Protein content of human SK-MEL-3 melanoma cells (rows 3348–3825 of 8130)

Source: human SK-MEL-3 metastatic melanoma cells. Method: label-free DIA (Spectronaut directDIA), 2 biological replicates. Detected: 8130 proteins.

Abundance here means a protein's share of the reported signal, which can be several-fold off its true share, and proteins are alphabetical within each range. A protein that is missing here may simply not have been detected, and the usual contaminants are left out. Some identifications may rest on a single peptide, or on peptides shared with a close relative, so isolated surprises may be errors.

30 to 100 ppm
AP2-associated protein kinase 1 (AAK1); Multidrug resistance-associated protein 1 (ABCC1); Phosphatidylserine lipase ABHD16A (ABHD16A); Activator of basal transcription 1 (ABT1); Short-chain specific acyl-CoA dehydrogenase, mitochondrial (ACADS); Cytoplasmic aconitate hydratase (ACO1); Peroxisomal acyl-coenzyme A oxidase 1 (ACOX1); Long-chain-fatty-acid--CoA ligase ACSBG1 (ACSBG1); Medium-chain acyl-CoA ligase ACSF2, mitochondrial (ACSF2); Agrin (AGRN); Ferroptosis suppressor protein 1 (AIFM2); A-kinase anchor protein 1, mitochondrial (AKAP1); A-kinase anchor protein 8 (AKAP8); Alpha-1,3/1,6-mannosyltransferase ALG2 (ALG2); Anaphase-promoting complex subunit 7 (ANAPC7); Ankyrin repeat and SAM domain-containing protein 1A (ANKS1A).
AP-1 complex subunit sigma-1A (AP1S1); DNA dC->dU-editing enzyme APOBEC-3B (APOBEC3B); Apolipoprotein L domain-containing protein 1 (APOLD1); Serine/threonine-protein kinase A-Raf (ARAF); Arf-GAP with Rho-GAP domain, ANK repeat and PH domain-containing protein 1 (ARAP1); ADP-ribosylation factor GTPase-activating protein 2 (ARFGAP2); Rho guanine nucleotide exchange factor 11 (ARHGEF11); E3 ubiquitin-protein ligase ARIH2 (ARIH2); Armadillo repeat-containing protein 8 (ARMC8); Arf-GAP with SH3 domain, ANK repeat and PH domain-containing protein 1 (ASAP1); Tether containing UBX domain for GLUT4 (ASPSCR1); Copper-transporting ATPase 1 (ATP7A); Ataxin-2 (ATXN2); Beta-1,4-glucuronyltransferase 1 (B4GAT1); BRISC and BRCA1-A complex member 1 (BABAM1); BRISC and BRCA1-A complex member 2 (BABAM2).
BAR/IMD domain-containing adapter protein 2 (BAIAP2); BAR/IMD domain-containing adapter protein 2-like 1 (BAIAP2L1); B-cell linker protein (BLNK); BCL2/adenovirus E1B 19 kDa protein-interacting protein 2 (BNIP2); BolA-like protein 3 (BOLA3); Integrator complex assembly factor BRAT1 (BRAT1); Protein C10 (C12orf57); UPF0690 protein C1orf52 (C1orf52); Splicing factor C9orf78 (C9orf78); Calcium-binding protein 39 (CAB39); Histone-arginine methyltransferase CARM1 (CARM1); Caspase-4 (CASP4); Chromobox protein homolog 1 (CBX1); Chromobox protein homolog 8 (CBX8); Coiled-coil domain-containing protein 137 (CCDC137); Coiled-coil domain-containing protein 25 (CCDC25).
Girdin (CCDC88A); Cyclin-H (CCNH); CD320 antigen (CD320); Membrane cofactor protein (CD46); Cell division cycle protein 23 homolog (CDC23); Anaphase-promoting complex subunit CDC26 (CDC26); Cell division cycle protein 27 homolog (CDC27); Ubiquitin-conjugating enzyme E2 R1 (CDC34); Cdc42 effector protein 4 (CDC42EP4); Borealin (CDCA8); Cyclin-dependent kinase 2-associated protein 1 (CDK2AP1/CDK2AP2); Ceramide synthase 2 (CERS2); Chromodomain-helicase-DNA-binding protein 6 (CHD6); Charged multivesicular body protein 2a (CHMP2A); Charged multivesicular body protein 3 (CHMP3); Charged multivesicular body protein 4a (CHMP4A).
Charged multivesicular body protein 6 (CHMP6); Cytosolic iron-sulfur assembly component 2A (CIAO2A); Cytosolic iron-sulfur assembly component 2B (CIAO2B); Creatine kinase U-type, mitochondrial (CKMT1A); Chloride channel CLIC-like protein 1 (CLCC1); Lipid scramblase CLPTM1L (CLPTM1L); Carboxymethylenebutenolidase homolog (CMBL); Protein CMSS1 (CMSS1); Protein cornichon homolog 4 (CNIH4); CCR4-NOT transcription complex subunit 7 (CNOT7); CCR4-NOT transcription complex subunit 9 (CNOT9); Cytochrome c oxidase assembly factor 4 homolog, mitochondrial (COA4); Cytochrome c oxidase assembly factor 7 (COA7); Conserved oligomeric Golgi complex subunit 6 (COG6); Coilin (COIL); Collagen alpha-3(V) chain (COL5A3).
COMM domain-containing protein 4 (COMMD4); COMM domain-containing protein 9 (COMMD9); Ubiquinone biosynthesis monooxygenase COQ6, mitochondrial (COQ6); Atypical kinase COQ8B, mitochondrial (COQ8B); Cytochrome c oxidase assembly protein COX11, mitochondrial (COX11); Carboxypeptidase Q (CPQ); Carbamoyl-phosphate synthase [ammonia], mitochondrial (CPS1); Cyclic AMP-responsive element-binding protein 1 (CREB1); Cleavage stimulation factor subunit 3 (CSTF3); C-terminal-binding protein 2 (CTBP2); Cathepsin F (CTSF); Pro-cathepsin H (CTSH); Spliceosome-associated protein CWC27 homolog (CWC27); Cytohesin-3 (CYTH3); DDB1- and CUL4-associated factor 1 (DCAF1); DDB1- and CUL4-associated factor 13 (DCAF13).
DET1- and DDB1-associated protein 1 (DDA1); ATP-dependent DNA helicase DDX31 (DDX31); Deoxyribose-phosphate aldolase (DERA); Deoxyhypusine synthase (DHPS); ATP-dependent RNA helicase DHX33 (DHX33); Death-inducer obliterator 1 (DIDO1); Disco-interacting protein 2 homolog A (DIP2A); DnaJ homolog subfamily A member 4 (DNAJA4); Dedicator of cytokinesis protein 4 (DOCK4); Dedicator of cytokinesis protein 9 (DOCK9); Deoxyhypusine hydroxylase (DOHH); Dual serine/threonine and tyrosine protein kinase (DSTYK); Dual specificity protein phosphatase 12 (DUSP12); Polycomb protein EED (EED); Elongation factor-like GTPase 1 (EFL1); Eukaryotic translation initiation factor 2D (EIF2D).
Engulfment and cell motility protein 2 (ELMO2); Elongator complex protein 3 (ELP3); ER membrane protein complex subunit 10 (EMC10); Ephrin type-A receptor 2 (EPHA2); DNA repair endonuclease XPF (ERCC4); ETS domain-containing transcription factor ERF (ERF); Endoplasmic reticulum-Golgi intermediate compartment protein 2 (ERGIC2); Endoplasmic reticulum lectin 1 (ERLEC1); Protein C-ets-1 (ETS1); Exocyst complex component 5 (EXOC5); Exocyst complex component 8 (EXOC8); Exosome complex component RRP46 (EXOSC5); FAS-associated death domain protein (FADD); Acyl-CoA 6-desaturase (FADS2); Fanconi anemia group I protein (FANCI); Filamin-binding LIM protein 1 (FBLIM1).
Ferrochelatase, mitochondrial (FECH); FAD synthase (FLAD1); FLYWCH family member 2 (FLYWCH2); Fragile X messenger ribonucleoprotein 1 (FMR1); Protein FRG1 (FRG1); Protein furry homolog-like (FRYL); Fascin (FSCN1); Ferritin heavy chain (FTH1); Guanidinoacetate N-methyltransferase (GAMT); Transcriptional repressor p66-beta (GATAD2B); Glutamyl-tRNA(Gln) amidotransferase subunit C, mitochondrial (GATC); Glutamine amidotransferase-like class 1 domain-containing protein 1 (GATD1); 2-amino-3-ketobutyrate coenzyme A ligase, mitochondrial (GCAT); GRIP and coiled-coil domain-containing protein 1 (GCC1); Glycine cleavage system H protein, mitochondrial (GCSH); Ganglioside-induced differentiation-associated protein 2 (GDAP2).
GDP-D-glucose phosphorylase 1 (GDPGP1); GH3 domain-containing protein (GHDC); ARF GTPase-activating protein GIT2 (GIT2); Golgi apparatus protein 1 (GLG1); Glutaredoxin-1 (GLRX); Cytokine-like nuclear factor N-PAC (GLYR1); Guanine nucleotide-binding protein subunit beta-4 (GNB4); EKC/KEOPS complex subunit GON7 (GON7); Golgi SNAP receptor complex member 1 (GOSR1); Protein GPR107 (GPR107); Golgi pH regulator A (GPR89A/GPR89B); Glutathione peroxidase 7 (GPX7); Eukaryotic peptide chain release factor GTP-binding subunit ERF3B (GSPT2); Glutathione S-transferase Mu 2 (GSTM2); General transcription factor IIE subunit 1 (GTF2E1); General transcription factor 3C polypeptide 2 (GTF3C2).
GTP-binding protein 10 (GTPBP10); Beta-glucuronidase (GUSB); Histone H2AX (H2AX); E3 ubiquitin-protein ligase HECTD3 (HECTD3); Huntingtin-interacting protein 1 (HIP1); Putative HLA class I histocompatibility antigen, alpha chain H (HLA-H); SWI/SNF-related matrix-associated actin-dependent regulator of chromatin subfamily E member 1-related (HMG20B); Non-histone chromosomal protein HMG-17 (HMGN2); Histamine N-methyltransferase (HNMT); Protein Hook homolog 3 (HOOK3); Heparan sulfate 2-O-sulfotransferase 1 (HS2ST1); Inactive hydroxysteroid dehydrogenase-like protein 1 (HSDL1); Heat shock factor protein 1 (HSF1); Huntingtin-interacting protein K (HYPK); Alpha-L-iduronidase (IDUA); Immediate early response 3-interacting protein 1 (IER3IP1).
Interferon-induced protein 44 (IFI44); Immunoglobulin superfamily member 8 (IGSF8); Inverted formin-2 (INF2); Integrator complex subunit 5 (INTS5); Importin-11 (IPO11); Interferon regulatory factor 2-binding protein 2 (IRF2BP2); Probable E3 ubiquitin-protein ligase IRF2BPL (IRF2BPL); Protein ITPRID2 (ITPRID2); Intersectin-2 (ITSN2); Kelch repeat and BTB domain-containing protein 2 (KBTBD2); Lysine-specific histone demethylase 1A (KDM1A); Kin of IRRE-like protein 1 (KIRREL1); Lysosomal-associated transmembrane protein 4B (LAPTM4B); Lysocardiolipin acyltransferase 1 (LCLAT1); RNA polymerase-associated protein LEO1 (LEO1); Leptin receptor gene-related protein (LEPROT).
Lysophosphatidylcholine acyltransferase 1 (LPCAT1); Leupaxin (LPXN); Protein LRATD2 (LRATD2); Lipopolysaccharide-responsive and beige-like anchor protein (LRBA); Low-density lipoprotein receptor-related protein 2 (LRP2); Leucine-rich repeat-containing protein 58 (LRRC58); Lymphocyte antigen 6E (LY6E); LYR motif-containing protein 2 (LYRM2); Complex III assembly factor LYRM7 (LYRM7); E3 ubiquitin-protein transferase MAEA (MAEA); Endoplasmic reticulum mannosyl-oligosaccharide 1,2-alpha-mannosidase (MAN1B1); MAP7 domain-containing protein 1 (MAP7D1); N6-Methyl-AMP deaminase (MAPDA); Mitogen-activated protein kinase 9 (MAPK9); MAP kinase-activated protein kinase 2 (MAPKAPK2); MAP kinase-activated protein kinase 3 (MAPKAPK3).
Methyl-CpG-binding domain protein 3 (MBD3); Methylmalonyl-CoA epimerase, mitochondrial (MCEE); Male-enhanced antigen 1 (MEA1); Transport and Golgi organization protein 1 homolog (MIA3); Microphthalmia-associated transcription factor (MITF); DNA mismatch repair protein Mlh1 (MLH1); Target of rapamycin complex subunit LST8 (MLST8); Malonyl-CoA decarboxylase, mitochondrial (MLYCD); MMS19 nucleotide excision repair protein homolog (MMS19); CDK-activating kinase assembly factor MAT1 (MNAT1); MORC family CW-type zinc finger protein 3 (MORC3); Motile sperm domain-containing protein 2 (MOSPD2); MAGUK p55 subfamily member 2 (MPP2); Methylthioribose-1-phosphate isomerase (MRI1); rRNA methyltransferase 1, mitochondrial (MRM1); Large ribosomal subunit protein bL32m (MRPL32).
Large ribosomal subunit protein bL35m (MRPL35); Large ribosomal subunit protein mL48 (MRPL48); Large ribosomal subunit protein mL51 (MRPL51); Small ribosomal subunit protein uS17m (MRPS17); Small ribosomal subunit protein bS18m (MRPS18C); Small ribosomal subunit protein mS33 (MRPS33); Cytochrome c oxidase subunit 3 (MT-CO3); Myotubularin-related protein 10 (MTMR10); Metaxin-3 (MTX3); Interferon-induced GTP-binding protein Mx2 (MX2); Unconventional myosin-X (MYO10); N-alpha-acetyltransferase 11 (NAA11); Nucleus accumbens-associated protein 1 (NACC1); NAD kinase 2, mitochondrial (NADK2); Alpha-N-acetylgalactosaminidase (NAGA); N-acetylglucosamine-1-phosphodiester alpha-N-acetylglucosaminidase (NAGPA).
N-acylneuraminate-9-phosphatase (NANP); Condensin-2 complex subunit G2 (NCAPG2); Nuclear cap-binding protein subunit 3 (NCBP3); Nuclear receptor coactivator 1 (NCOA1); Arginine-hydroxylase NDUFAF5, mitochondrial (NDUFAF5); NADH dehydrogenase [ubiquinone] 1 alpha subcomplex assembly factor 8 (NDUFAF8); Negative elongation factor C/D (NELFCD); NFATC2-interacting protein (NFATC2IP); Nuclear factor NF-kappa-B p105 subunit (NFKB1); Protein NipSnap homolog 3A (NIPSNAP3A); NF-kappa-B-repressing factor (NKRF); N-myc-interactor (NMI); Nucleolar protein 14 (NOP14); Cytosolic purine 5'-nucleotidase (NT5C2); Iron-sulfur cluster transfer protein NUBPL (NUBPL); Bis(5'-nucleosyl)-tetraphosphatase [asymmetrical] (NUDT2).
Nucleoporin NUP188 (NUP188); Nucleoporin p58/p45 (NUP58); ADP-ribose glycohydrolase OARD1 (OARD1); P protein (OCA2); Protein O-GlcNAcase (OGA); Optic atrophy 3 protein (OPA3); Oxysterol-binding protein-related protein 1 (OSBPL1A); tRNA N6-adenosine threonylcarbamoyltransferase, mitochondrial (OSGEPL1); Deubiquitinase OTUD6B (OTUD6B); OTU domain-containing protein 7B (OTUD7B); Ubiquitin thioesterase otulin (OTULIN); Prolyl 3-hydroxylase 3 (P3H3); Phosphoprotein associated with glycosphingolipid-enriched microdomains 1 (PAG1); PAXIP1-associated glutamate-rich protein 1 (PAGR1); Polyadenylate-binding protein-interacting protein 2 (PAIP2); Protein PAT1 homolog 1 (PATL1).
Pericentriolar material 1 protein (PCM1); Phosducin-like protein 3 (PDCL3); PDZ and LIM domain protein 2 (PDLIM2); PDZ and LIM domain protein 4 (PDLIM4); PDZ and LIM domain protein 5 (PDLIM5); Sister chromatid cohesion protein PDS5 homolog A (PDS5A); Peflin (PEF1); Retrotransposon-derived protein PEG10 (PEG10); Protein PET100 homolog, mitochondrial (PET100); Peroxisomal membrane protein PEX14 (PEX14); Peroxisomal biogenesis factor 19 (PEX19); Polyhomeotic-like protein 3 (PHC3); PHD finger protein 14 (PHF14); PHD finger protein 23 (PHF23); GPI-anchor transamidase component PIGS (PIGS); PIH1 domain-containing protein 1 (PIH1D1).
Serine/threonine-protein kinase N2 (PKN2); Lysosomal phospholipase A and acyltransferase (PLA2G15); Cytosolic phospholipase A2 (PLA2G4A); Perilipin-2 (PLIN2); Pleiotropic regulator 1 (PLRG1); Plexin-B2 (PLXNB2); Mismatch repair endonuclease PMS2 (PMS2); RNA-binding protein PNO1 (PNO1); Pogo transposable element with ZNF domain (POGZ); DNA polymerase beta (POLB); DNA-directed RNA polymerase I subunit RPA49 (POLR1E); DNA-directed RNA polymerase II subunit RPB7 (POLR2G); DNA-directed RNA polymerase II subunit GRINL1A, isoforms 4/5 (POLR2M); DNA-directed RNA polymerase III subunit RPC3 (POLR3C); Liprin-beta-2 (PPFIBP2); Peptidyl-prolyl cis-trans isomerase-like 3 (PPIL3).
Protein phosphatase 1H (PPM1H); Neurabin-2 (PPP1R9B); Serine/threonine-protein phosphatase 2A 56 kDa regulatory subunit gamma isoform (PPP2R5C); Serine/threonine-protein phosphatase 4 regulatory subunit 2 (PPP4R2); Serine/threonine-protein phosphatase 4 regulatory subunit 3A (PPP4R3A); Protein phosphatase PTC7 homolog (PPTC7); Proline-rich protein PRCC (PRCC); cAMP-dependent protein kinase catalytic subunit beta (PRKACB); Pre-mRNA-splicing factor 38B (PRPF38B); Presenilin-2 (PSEN2); PC4 and SFRS1-interacting protein (PSIP1); 26S proteasome non-ATPase regulatory subunit 5 (PSMD5); Polypyrimidine tract-binding protein 3 (PTBP3); Pentatricopeptide repeat-containing protein 1, mitochondrial (PTCD1); Pseudouridine-5'-phosphatase (PUDP); Pumilio homolog 1 (PUM1).
Pumilio homolog 2 (PUM2); Paxillin (PXN); Uncharacterized protein FLJ45252 (Q6ZSR9); Transcriptional regulator QRICH1 (QRICH1); Ras-related protein Rab-7L1 (RAB29); Ras-related protein Rab-4B (RAB4B); Ras-related protein Rab-8A (RAB8A); Geranylgeranyl transferase type-2 subunit alpha (RABGGTA); RAF proto-oncogene serine/threonine-protein kinase (RAF1); Rap1 GTPase-GDP dissociation stimulator 1 (RAP1GDS1); RNA-binding protein 5 (RBM5); RNA-binding motif, single-stranded-interacting protein 2 (RBMS2); RNA-binding protein with multiple splicing (RBPMS); RNA 3'-terminal phosphate cyclase-like protein (RCL1); RNA exonuclease 4 (REXO4); 2-iminobutanoate/2-iminopropanoate deaminase (RIDA).
RAB7A-interacting MON1-CCZ1 complex subunit 1 (RIMOC1); E3 ubiquitin-protein ligase RING1 (RING1); Ribosomal oxygenase 1 (RIOX1); Receptor-interacting serine/threonine-protein kinase 1 (RIPK1); E3 ubiquitin-protein transferase RMND5A (RMND5A); Ribonuclease H2 subunit A (RNASEH2A); Ribonuclease H2 subunit C (RNASEH2C); E3 ubiquitin-protein ligase RNF126 (RNF126); RING finger protein 214 (RNF214); Active regulator of SIRT1 (RPS19BP1); Regulatory-associated protein of mTOR (RPTOR); Ribonucleoside-diphosphate reductase large subunit (RRM1); Ribosomal RNA-processing protein 8 (RRP8); RUS family member 1 (RUSF1); Protein S100-A13 (S100A13); Deoxynucleoside triphosphate triphosphohydrolase SAMHD1 (SAMHD1).
Signal peptidase complex catalytic subunit SEC11C (SEC11C); SEC14-like protein 2 (SEC14L2); Protein transport protein Sec16A (SEC16A); Protein transport protein Sec24B (SEC24B); Protein transport protein Sec24D (SEC24D); Secreted and transmembrane protein 1 (SECTM1); Semaphorin-5A (SEMA5A); Splicing factor 3B subunit 5 (SF3B5); Vesicle transport protein SFT2C (SFT2D3); Sigma non-opioid intracellular receptor 1 (SIGMAR1); Paired amphipathic helix protein Sin3a (SIN3A); Solute carrier family 12 member 4 (SLC12A4); Mitochondrial ornithine transporter 1 (SLC25A15); Mitochondrial adenyl nucleotide antiporter SLC25A25 (SLC25A25); Long-chain fatty acid transport protein 4 (SLC27A4); Solute carrier family 2, facilitated glucose transporter member 3 (SLC2A3).
UDP-galactose translocator (SLC35A2); Sodium-coupled neutral amino acid transporter 7 (SLC38A7); Zinc transporter SLC39A7 (SLC39A7); Solute carrier family 49 member 4 (SLC49A4); High affinity cationic amino acid transporter 1 (SLC7A1); SAFB-like transcription modulator (SLTM); Pre-mRNA-splicing factor SLU7 (SLU7); Stromal membrane-associated protein 2 (SMAP2); SWI/SNF-related matrix-associated actin-dependent regulator of chromatin subfamily D member 2 (SMARCD2); Protein-lysine N-trimethyltransferase SMYD5 (SMYD5); Synaptosomal-associated protein 29 (SNAP29); Vacuolar-sorting protein SNF8 (SNF8); Sp110 nuclear body protein (SP110); Sperm-associated antigen 7 (SPAG7); Spermatogenesis-associated protein 20 (SPATA20); SPATS2-like protein (SPATS2L).
Protein sprouty homolog 4 (SPRY4); SPRY domain-containing protein 7 (SPRYD7); Serine/arginine-rich splicing factor 4 (SRSF4); Cohesin subunit SA-2 (STAG2); StAR-related lipid transfer protein 7, mitochondrial (STARD7); Serine/threonine-protein kinase 11-interacting protein (STK11IP); Striatin-3 (STRN3); Formylglycine-generating enzyme (SUMF1); Surfeit locus protein 1 (SURF1); E3 ubiquitin-protein ligase synoviolin (SYVN1); SUZ RNA-binding domain-containing (SZRD1); Transcription initiation factor TFIID subunit 7 (TAF7); Protein TANC1 (TANC1); Protein TANC2 (TANC2); Serine/threonine-protein kinase TAO3 (TAOK3); TBC1 domain family member 2B (TBC1D2B).
TBC1 domain family member 7 (TBC1D7); Tubulin-specific chaperone E (TBCE); Tubulin-specific chaperone cofactor E-like protein (TBCEL); Serine/threonine-protein kinase TBK1 (TBK1); F-box-like/WD repeat-containing protein TBL1X (TBL1X); F-box-like/WD repeat-containing protein TBL1XR1 (TBL1XR1); Transcriptional enhancer factor TEF-1 (TEAD1); Telomere length regulation protein TEL2 homolog (TELO2); Transcription factor AP-2 gamma (TFAP2C); Tuftelin-interacting protein 11 (TFIP11); Transforming growth factor-beta receptor-associated protein 1 (TGFBRAP1); THO complex subunit 5 (THOC5); Mitochondrial import inner membrane translocase subunit Tim22 (TIMM22); Metalloproteinase inhibitor 1 (TIMP1); Transmembrane 9 superfamily member 1 (TM9SF1); Protein TMED8 (TMED8).
Transmembrane protein 106C (TMEM106C); Transmembrane protein 128 (TMEM128); Transmembrane protein 181 (TMEM181); Cell cycle control protein 50A (TMEM30A); Transmembrane protein 70, mitochondrial (TMEM70); TATA element modulatory factor (TMF1); Thymosin beta-15A (TMSB15A/TMSB15B); Transmembrane and ubiquitin-like domain-containing protein 1 (TMUB1); Target of EGR1 protein 1 (TOE1); Cellular tumor antigen p53 (TP53); EKC/KEOPS complex subunit TP53RK (TP53RK); Two pore channel protein 2 (TPCN2); Tropomyosin alpha-1 chain (TPM1); Tubulin polymerization-promoting protein family member 3 (TPPP3); Targeting protein for Xklp2 (TPX2); Trafficking protein particle complex subunit 11 (TRAPPC11).
Trafficking protein particle complex subunit 2-like protein (TRAPPC2L); Trafficking protein particle complex subunit 4 (TRAPPC4); E3 ubiquitin-protein ligase TRIM32 (TRIM32); E3 ubiquitin-protein ligase TRIM56 (TRIM56); Cdc42-interacting protein 4 (TRIP10); tRNA (guanine(26)-N(2))-dimethyltransferase (TRMT1); tRNA (guanine(27)-N(2))-dimethyltransferase (TRMT1L); tRNA-splicing endonuclease subunit Sen15 (TSEN15); tRNA-splicing endonuclease subunit Sen34 (TSEN34); Tetraspanin-31 (TSPAN31); Tetraspanin-4 (TSPAN4); TELO2-interacting protein 1 homolog (TTI1); Tubulin polyglutamylase TTLL11 (TTLL11); Tubulin alpha-1C chain (TUBA1C); Tubulin beta-4A chain (TUBB4A); Tumor suppressor candidate 2 (TUSC2).
Dolichyl-diphosphooligosaccharide--protein glycosyltransferase subunit TUSC3 (TUSC3); UDP-N-acetylhexosamine pyrophosphorylase (UAP1); Ubiquitin-conjugating enzyme E2 E3 (UBE2E3); Ubiquitin-conjugating enzyme E2 Q1 (UBE2Q1); Ubiquitin-like protein 3 (UBL3); Ubiquilin-1 (UBQLN1); Ubiquilin-4 (UBQLN4); E3 ubiquitin-protein ligase UBR5 (UBR5); UBX domain-containing protein 7 (UBXN7); Uridine-cytidine kinase 2 (UCK2); Ufm1-specific protease 2 (UFSP2); Ubiquinol-cytochrome-c reductase complex assembly factor 3 (UQCC3); Ubiquinol-cytochrome c reductase complex assembly factor 5 (UQCC5); Cytochrome b-c1 complex subunit 10 (UQCR11); Ubiquitin carboxyl-terminal hydrolase 15 (USP15); U3 small nucleolar RNA-associated protein 6 homolog (UTP6).
Vacuolar ATPase assembly protein VMA12 (VMA12); Vacuolar protein sorting-associated protein 33B (VPS33B); Vam6/Vps39-like protein (VPS39); WD repeat-containing protein 11 (WDR11); WD repeat-containing protein 75 (WDR75); Pre-mRNA-splicing factor SYF1 (XAB2); Xaa-Pro aminopeptidase 3 (XPNPEP3); Xylulose kinase (XYLB); Threonylcarbamoyl-AMP synthase (YRDC); 3'-5' RNA helicase YTHDC2 (YTHDC2); Zinc finger CCHC domain-containing protein 17 (ZCCHC17); E3 ubiquitin-protein ligase ZNF598 (ZNF598); NFX1-type zinc finger-containing protein 1 (ZNFX1); Centromere/kinetochore protein zw10 homolog (ZW10).